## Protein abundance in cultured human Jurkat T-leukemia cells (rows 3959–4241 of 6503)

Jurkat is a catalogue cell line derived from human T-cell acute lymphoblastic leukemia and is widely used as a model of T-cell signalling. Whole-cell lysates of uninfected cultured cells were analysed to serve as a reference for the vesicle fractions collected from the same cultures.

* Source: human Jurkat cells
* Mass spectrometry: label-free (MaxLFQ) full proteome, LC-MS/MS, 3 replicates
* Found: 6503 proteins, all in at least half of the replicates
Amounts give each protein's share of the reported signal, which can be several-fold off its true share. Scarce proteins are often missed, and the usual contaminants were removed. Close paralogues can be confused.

| rank | gene | abundance (ppm) |
| --- | --- | --- |
| 3959 | STAG1 | 13 |
| 3960 | MAP3K7 | 12 |
| 3961 | GAMT | 12 |
| 3962 | ABHD16A | 12 |
| 3963 | ALG5 | 12 |
| 3964 | HS2ST1 | 12 |
| 3965 | RCOR3 | 12 |
| 3966 | RPF1 | 12 |
| 3967 | DUSP3 | 12 |
| 3968 | TSTD1 | 12 |
| 3969 | TUBA4A | 12 |
| 3970 | RPS6KB1 | 12 |
| 3971 | RAB28 | 12 |
| 3972 | SIX6 | 12 |
| 3973 | EHMT1 | 12 |
| 3974 | TRAPPC9 | 12 |
| 3975 | NISCH | 12 |
| 3976 | EMC3 | 12 |
| 3977 | HAUS2 | 12 |
| 3978 | MED27 | 12 |
| 3979 | RPP14 | 12 |
| 3980 | LCLAT1 | 12 |
| 3981 | SPOUT1 | 12 |
| 3982 | IL32 | 12 |
| 3983 | NSD3 | 12 |
| 3984 | SP100 | 12 |
| 3985 | HDAC6 | 12 |
| 3986 | AGO3 | 12 |
| 3987 | AMOT | 12 |
| 3988 | DROSHA | 12 |
| 3989 | NAA20 | 12 |
| 3990 | TRAPPC5 | 12 |
| 3991 | MRTFB | 12 |
| 3992 | ARPP21 | 12 |
| 3993 | SETD2 | 12 |
| 3994 | LPCAT2 | 12 |
| 3995 | SP110 | 12 |
| 3996 | GOLGA5 | 12 |
| 3997 | DDB2 | 12 |
| 3998 | MED30 | 12 |
| 3999 | WBP4 | 12 |
| 4000 | PSMB10 | 12 |
| 4001 | INIP | 12 |
| 4002 | DCTN5 | 12 |
| 4003 | VMA12 | 12 |
| 4004 | NUDT15 | 12 |
| 4005 | NFXL1 | 12 |
| 4006 | RAP1A | 12 |
| 4007 | SFT2D2 | 12 |
| 4008 | TMEM209 | 12 |
| 4009 | PHF10 | 12 |
| 4010 | CENPU | 12 |
| 4011 | FLI1 | 12 |
| 4012 | SLC25A20 | 12 |
| 4013 | POC5 | 12 |
| 4014 | SIRT2 | 12 |
| 4015 | EPN1 | 12 |
| 4016 | MRPS33 | 12 |
| 4017 | DDA1 | 12 |
| 4018 | MFSD10 | 12 |
| 4019 | MVB12A | 12 |
| 4020 | SLC25A13 | 12 |
| 4021 | FIBP | 12 |
| 4022 | ALG6 | 12 |
| 4023 | MIF4GD | 12 |
| 4024 | PHF20L1 | 12 |
| 4025 | UBE2F | 12 |
| 4026 | OGFOD3 | 12 |
| 4027 | TRAPPC13 | 12 |
| 4028 | C8orf33 | 12 |
| 4029 | DTWD2 | 12 |
| 4030 | ZNF800 | 12 |
| 4031 | TBL2 | 12 |
| 4032 | WDR7 | 12 |
| 4033 | HSPA13 | 12 |
| 4034 | PTGR2 | 12 |
| 4035 | CD53 | 12 |
| 4036 | DYNC1LI2 | 12 |
| 4037 | RAD51AP1 | 12 |
| 4038 | ATP11B | 12 |
| 4039 | MECR | 12 |
| 4040 | GTF2H2C/GTF2H2 | 12 |
| 4041 | GIMAP2 | 12 |
| 4042 | MED18 | 12 |
| 4043 | MKLN1 | 12 |
| 4044 | BRI3BP | 12 |
| 4045 | RBL2 | 12 |
| 4046 | XIAP | 12 |
| 4047 | TEFM | 12 |
| 4048 | RAD1 | 12 |
| 4049 | RAB44 | 12 |
| 4050 | GMEB1 | 12 |
| 4051 | NCKIPSD | 12 |
| 4052 | TCF20 | 12 |
| 4053 | OXLD1 | 11 |
| 4054 | TAPBP | 11 |
| 4055 | DICER1 | 11 |
| 4056 | KIF1B | 11 |
| 4057 | MAP2K6 | 11 |
| 4058 | TAOK1 | 11 |
| 4059 | SEC11C | 11 |
| 4060 | ACBD7 | 11 |
| 4061 | TGFBRAP1 | 11 |
| 4062 | FNBP1L | 11 |
| 4063 | RPP40 | 11 |
| 4064 | PASK | 11 |
| 4065 | IRF2 | 11 |
| 4066 | POFUT1 | 11 |
| 4067 | BLOC1S2 | 11 |
| 4068 | INTS14 | 11 |
| 4069 | ARL2 | 11 |
| 4070 | SNX8 | 11 |
| 4071 | GLE1 | 11 |
| 4072 | MED4 | 11 |
| 4073 | WASHC3 | 11 |
| 4074 | AKAP11 | 11 |
| 4075 | NOPCHAP1 | 11 |
| 4076 | POLA2 | 11 |
| 4077 | SKP2 | 11 |
| 4078 | SEPTIN8 | 11 |
| 4079 | PQBP1 | 11 |
| 4080 | GNB1L | 11 |
| 4081 | MSRA | 11 |
| 4082 | COASY | 11 |
| 4083 | ANAPC1 | 11 |
| 4084 | C19orf47 | 11 |
| 4085 | SENP1 | 11 |
| 4086 | RABEPK | 11 |
| 4087 | MARCHF5 | 11 |
| 4088 | MOSPD2 | 11 |
| 4089 | TSC1 | 11 |
| 4090 | PTAR1 | 11 |
| 4091 | TGS1 | 11 |
| 4092 | POM121C | 11 |
| 4093 | TNFAIP3 | 11 |
| 4094 | SZRD1 | 11 |
| 4095 | FAM98A | 11 |
| 4096 | LYSMD2 | 11 |
| 4097 | LRIF1 | 11 |
| 4098 | RBM5 | 11 |
| 4099 | ZBTB11 | 11 |
| 4100 | NXT2/NXT1 | 11 |
| 4101 | ZC3H7B | 11 |
| 4102 | AZI2 | 11 |
| 4103 | GMIP | 11 |
| 4104 | DTX3L | 11 |
| 4105 | RFX1 | 11 |
| 4106 | MTIF2 | 11 |
| 4107 | COA3 | 11 |
| 4108 | SCCPDH | 11 |
| 4109 | PCIF1 | 11 |
| 4110 | JMJD6 | 11 |
| 4111 | RBM15B | 11 |
| 4112 | GINS2 | 11 |
| 4113 | ZC3H8 | 11 |
| 4114 | BLOC1S1 | 11 |
| 4115 | RAB4A | 11 |
| 4116 | TRAM1 | 11 |
| 4117 | CAMLG | 11 |
| 4118 | TKTL1 | 11 |
| 4119 | FAM118B | 11 |
| 4120 | CNNM4 | 11 |
| 4121 | CBX2 | 11 |
| 4122 | COX11 | 11 |
| 4123 | NRDE2 | 11 |
| 4124 | MTMR14 | 11 |
| 4125 | ZNF131 | 11 |
| 4126 | SAMD1 | 11 |
| 4127 | PSMC3IP | 11 |
| 4128 | TBC1D22A | 11 |
| 4129 | DNAJB14 | 11 |
| 4130 | PPP2R5A | 11 |
| 4131 | ANAPC10 | 11 |
| 4132 | SMG7 | 11 |
| 4133 | ULK3 | 11 |
| 4134 | AFF4 | 11 |
| 4135 | METTL15 | 11 |
| 4136 | HEXIM1 | 11 |
| 4137 | TMEM30A | 11 |
| 4138 | DCP2 | 11 |
| 4139 | MIS12 | 11 |
| 4140 | LAMTOR3 | 11 |
| 4141 | CRBN | 11 |
| 4142 | NCEH1 | 11 |
| 4143 | PRDM2 | 11 |
| 4144 | BAG1 | 11 |
| 4145 | TPRKB | 11 |
| 4146 | MCCC1 | 11 |
| 4147 | RIGI | 11 |
| 4148 | ATAD2B | 11 |
| 4149 | NEPRO | 11 |
| 4150 | BORCS6 | 11 |
| 4151 | UBE2Z | 11 |
| 4152 | CDC37L1 | 11 |
| 4153 | ERAP2 | 11 |
| 4154 | BORCS7 | 11 |
| 4155 | C19orf25 | 11 |
| 4156 | YOD1 | 11 |
| 4157 | SKIC2 | 11 |
| 4158 | DTNBP1 | 11 |
| 4159 | PIGT | 11 |
| 4160 | RUFY3 | 11 |
| 4161 | BAK1 | 11 |
| 4162 | GID4 | 11 |
| 4163 | CHAC2 | 11 |
| 4164 | RMDN3 | 11 |
| 4165 | CEP43 | 11 |
| 4166 | RPAP1 | 11 |
| 4167 | ZMYND11 | 11 |
| 4168 | MOCS1 | 11 |
| 4169 | VRK3 | 11 |
| 4170 | KDM1B | 11 |
| 4171 | RASA2 | 11 |
| 4172 | TOP3A | 11 |
| 4173 | SCO2 | 11 |
| 4174 | MIOS | 11 |
| 4175 | CAAP1 | 10 |
| 4176 | SETD1A | 10 |
| 4177 | CCND3 | 10 |
| 4178 | DNMBP | 10 |
| 4179 | MADD | 10 |
| 4180 | RMND1 | 10 |
| 4181 | ING3 | 10 |
| 4182 | PDCL | 10 |
| 4183 | NDUFS5 | 10 |
| 4184 | KDM2B | 10 |
| 4185 | LCMT2 | 10 |
| 4186 | RGPD3 | 10 |
| 4187 | BDH1 | 10 |
| 4188 | CNNM3 | 10 |
| 4189 | CENPM | 10 |
| 4190 | STX6 | 10 |
| 4191 | TRIM32 | 10 |
| 4192 | MPZL1 | 10 |
| 4193 | CIAO3 | 10 |
| 4194 | MTMR1 | 10 |
| 4195 | ENDOD1 | 10 |
| 4196 | ISCA1 | 10 |
| 4197 | GATB | 10 |
| 4198 | NKTR | 10 |
| 4199 | SLC27A4 | 10 |
| 4200 | ISOC2 | 10 |
| 4201 | HECTD4 | 10 |
| 4202 | JPH1 | 10 |
| 4203 | FBXO38 | 10 |
| 4204 | BET1 | 10 |
| 4205 | GEMIN6 | 10 |
| 4206 | NDUFB6 | 10 |
| 4207 | PRUNE1 | 10 |
| 4208 | ARID3A | 10 |
| 4209 | MTHFR | 10 |
| 4210 | JMJD1C | 10 |
| 4211 | UFSP2 | 10 |
| 4212 | MLLT1 | 10 |
| 4213 | ALG2 | 10 |
| 4214 | KMT2D | 10 |
| 4215 | RAB24 | 10 |
| 4216 | ANKRD13A | 10 |
| 4217 | STX8 | 10 |
| 4218 | ZWILCH | 10 |
| 4219 | POLR2D | 10 |
| 4220 | DCAKD | 10 |
| 4221 | MVB12B | 10 |
| 4222 | TMEM230 | 10 |
| 4223 | EP300 | 10 |
| 4224 | DPH1 | 10 |
| 4225 | DIS3L2 | 10 |
| 4226 | MAP1LC3B/MAP1LC3B2 | 10 |
| 4227 | FAM169A | 10 |
| 4228 | USF1 | 10 |
| 4229 | MFN2 | 10 |
| 4230 | CC2D1B | 10 |
| 4231 | KDM4B | 10 |
| 4232 | TESC | 10 |
| 4233 | TTI2 | 10 |
| 4234 | GALNT7 | 10 |
| 4235 | RICTOR | 10 |
| 4236 | SCRN3 | 10 |
| 4237 | KBTBD4 | 10 |
| 4238 | ARRB1 | 10 |
| 4239 | NSL1 | 10 |
| 4240 | TOP3B | 10 |
| 4241 | ZNHIT2 | 10 |